**Zymomonas mobilis 2032 proteome under lignocellulose-derived inhibitors during late xylose fermentation**

Xylose-engineered Zymomonas mobilis 2032 was fermented in bioreactors on synthetic corn stover hydrolysate, with or without 25 lignocellulose-derived inhibitors; in this strain the inhibitors reduce how much xylose is eventually consumed. Cells were compared about 24 h after glucose ran out, when xylose was the main carbon source.

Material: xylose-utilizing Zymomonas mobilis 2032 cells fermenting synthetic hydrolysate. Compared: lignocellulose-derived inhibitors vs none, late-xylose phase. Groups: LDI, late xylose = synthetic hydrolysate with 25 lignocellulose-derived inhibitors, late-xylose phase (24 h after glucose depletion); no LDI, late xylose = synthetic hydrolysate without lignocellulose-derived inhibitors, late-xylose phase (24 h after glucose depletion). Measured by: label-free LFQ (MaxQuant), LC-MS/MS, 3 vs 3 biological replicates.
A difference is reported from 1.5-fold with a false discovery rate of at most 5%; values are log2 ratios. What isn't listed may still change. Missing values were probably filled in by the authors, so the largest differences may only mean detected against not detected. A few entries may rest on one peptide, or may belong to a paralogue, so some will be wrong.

Of 1581 proteins tested, 13 were higher and 23 lower in “LDI, late xylose” than in “no LDI, late xylose”.

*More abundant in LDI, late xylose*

| gene name | protein name | log2 ratio | consistent replicates |
| --- | --- | --- | --- |
| ZMO0283 | hydrophobe/amphiphile efflux-1 (HAE1) family RND efflux system transporter | +2.0 | 3/3 |
| ZMO0285 | NodT family RND efflux system outer membrane lipoprotein | +2.0 | 3/3 |
| ZMO0282 | MFP subunit of RND efflux system transporter | +2.0 | 3/3 |
| flgG | flagellar basal-body rod protein FlgG | +1.5 | 3/3 |
| nrdF | ribonucleotide-diphosphate reductase subunit beta | +0.9 | 3/3 |
| aspB | aspartate/methionine/tyrosine aminotransferase | +0.8 | 3/3 |
| ZMO1727 | aminotransferase class I and II | +0.8 | 3/3 |
| cheB2 | response regulator receiver modulated CheB methylesterase | +0.8 | 3/3 |
| miaB | tRNA-2-methylthio-N(6)-dimethylallyladenosine synthase | +0.7 | 3/3 |
| ZMO1681 | Uncharacterized transporter ZMO1681 | +0.7 | 3/3 |
| cheR | CheR-type MCP methyltransferase | +0.7 | 3/3 |
| mcpA1 | methyl-accepting chemotaxis sensory transducer | +0.6 | 3/3 |
| ZMO0318 | short-chain dehydrogenase/reductase SDR | +0.6 | 3/3 |

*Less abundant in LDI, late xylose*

| symbol | protein | log2 ratio | consistent replicates |
| --- | --- | --- | --- |
| ZMO0979 | TonB-dependent receptor | -2.4 | 3/3 |
| ZMO1522 | TonB-dependent receptor | -2.1 | 3/3 |
| tolC | TolC family type I secretion outer membrane protein | -2.0 | 3/3 |
| ZMO0252 | major intrinsic protein | -1.9 | 3/3 |
| fhuE | outer membrane receptor for ferric iron uptake | -1.9 | 3/3 |
| ZMO1475 | TonB-dependent receptor plug domain | -1.4 | 3/3 |
| ZMO0665 | YnbE family lipoprotein | -1.3 | 3/3 |
| hlyD | HlyD family type I secretion membrane fusion protein | -1.2 | 3/3 |
| ZMO1527 | multidrug efflux pump subunit AcrB | -1.1 | 3/3 |
| cyaB | type I secretion system ATPase | -1.0 | 3/3 |
| flgA | flagella basal body P-ring formation protein FlgA | -1.0 | 3/3 |
| pepX | S9 family peptidase | -1.0 | 3/3 |
| ZMOp39x027 | outermembrane autotransporter | -1.0 | 3/3 |
| ZMO1174 | surface antigen (D15) | -1.0 | 3/3 |
| ssuA | ABC transporter substrate-binding protein aliphatic sulfonates family SsuA | -0.9 | 3/3 |
| ZMO1009 | SapC family protein | -0.8 | 3/3 |
| ZMO0920 | C-type lysozyme inhibitor domain-containing protein | -0.8 | 3/3 |
| ZMO1593 | peptidase M61 domain-containing protein | -0.8 | 3/3 |
| ZMO1525 | multidrug efflux pump subunit TolC | -0.7 | 3/3 |
| ZMO0787 | glucose-methanol-choline oxidoreductase | -0.7 | 3/3 |
| ZMO1291 | peptidase S10 serine carboxypeptidase | -0.6 | 3/3 |
| cccA1 | CccA and cytochrom C domain-containing protein | -0.6 | 3/3 |
| ZMO1528 | multidrug efflux pump subunit AcrB | -0.6 | 3/3 |

The RND efflux pump subunits ZMO0282, ZMO0283 and ZMO0285 stay about four-fold higher with inhibitors. TonB-dependent receptors (ZMO0979, ZMO1522, ZMO1475, FhuE) and the Type I secretion system are lower. Flagellar proteins move in opposite directions: the rod protein FlgG is higher and the P-ring assembly protein FlgA is lower.